Title: Nfkbie – NF-kappa-B inhibitor epsilon, Mus musculus

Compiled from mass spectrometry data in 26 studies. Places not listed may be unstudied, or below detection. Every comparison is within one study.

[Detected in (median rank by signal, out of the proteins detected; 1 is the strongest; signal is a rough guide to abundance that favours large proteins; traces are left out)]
• marginal zone B cells; #2000 of 4900 (1 study)
• splenic marginal zone B cells; #2000 of 4900 (1 study)
• activated B cells; #3300 of 7800 (2 studies, 2000 to 4600)
• B cells; #3200 of 6800 (2 studies, 2900 to 3500)
• spleen; #3500 of 7100 (6 studies, 2000 to 5200)
• splenic red pulp macrophages; #4000 of 6400 (1 study)
• CD4+ T cells; #4200 of 6100 (3 studies, 3300 to 4800)
• spinal cord macrophages; #5300 of 8400 (1 study)

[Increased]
• Myc knockout vs control [splenic follicular B cells from mice, sorted and activated in culture with anti-IgM and IL-4 for 24 h]: 1.7x (n=3)
• anti-CD40 (40 h) vs naive [B cells purified from lymph nodes of adult C57BL/6 mice]: 1.7x (n=3)
• anti-IgM (40 h) vs naive [B cells purified from lymph nodes of adult C57BL/6 mice]: 1.9x (n=3)
• anti-IgM + anti-CD40 (40 h) vs naive [B cells purified from lymph nodes of adult C57BL/6 mice]: 1.5x (n=3)
• adenine-induced chronic kidney disease vs control diet, both vehicle-treated [tibial bone marrow of adult male C57BL/6JCrl mice]: 1.7x (n=5)
• Compound 27 Elovl1 inhibitor (5 days) vs vehicle [cytoplasmic fraction of bone marrow cells from INR leukemic mice co-cultured with bone marrow endothelial cells]: 1.7x (n=3)
• medium from Atg7 knockout adipocytes vs medium from wild type adipocytes, both on high-fat diet [medium conditioned for 24 h by gonadal white adipose tissue adipocytes from high-fat-diet-fed mice]: 1.7x (n=4)
• CDAHFD vs regular chow [liver of mice]: 1.9x (n=6)
• 32 °C vs 37 °C, both in 350 mOsm/l medium [quiescent primary lung fibroblasts from mice, grown to confluence in culture]: 1.4x (n=2)
• 4 weeks vs 1 week of age [spleen of C57BL/6J mice]: 2.4x (n=10)

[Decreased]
• LPS + IL-4 stimulation vs naive [primary B cells from mouse lymph nodes, activated in culture]: 4.9x (n=3)
• LPS and IL-4 (24 h) vs naive [CD19+ B cells sorted from lymph nodes of adult C57BL/6 mice]: 4.2x (n=3)
• TLR9 ligand added vs none, in wild-type B cells stimulated with anti-IgM and anti-CD40 [splenic CD23+ B cells from mice, purified and stimulated in vitro]: 1.8x (n=4)
• TLR9 ligand added vs none, in Rock1 knockout B cells stimulated with anti-IgM and anti-CD40 [splenic CD23+ B cells from mice, purified and stimulated in vitro]: 1.7x (n=4)
• LPS plus dexamethasone vs LPS alone (24 h) [bone marrow-derived macrophages differentiated in vitro with M-CSF from C57BL/6J mice]: 2x (n=4)
• 6-AN/Cys@ZIF-8 (24 h) vs untreated [mouse Hepa1-6 hepatoma cells]: 1.5x (n=4)
• 24 h 2D culture of primary hepatocytes vs whole liver [primary hepatocytes isolated from liver of adult male C57BL/6NTac mice and 2D-cultured vs liver of adult male C57BL/6NTac mice]: quantified only in Liver (n=8)
• cold (5 °C) vs thermoneutral (30 °C), 3 weeks [subcutaneous white adipose tissue of male C57BL/6J mice]: 2.2x (n=5)
• IL-1β and IL-23 (psoriatic) vs IL-7 alone (homeostatic) [in vitro-expanded IL-17-producing γδ T cells from mouse lymph nodes]: 1.9x (n=12)

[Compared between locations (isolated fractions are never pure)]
• thymus vs spleen [Mus musculus]: 3.4x lower (n=3)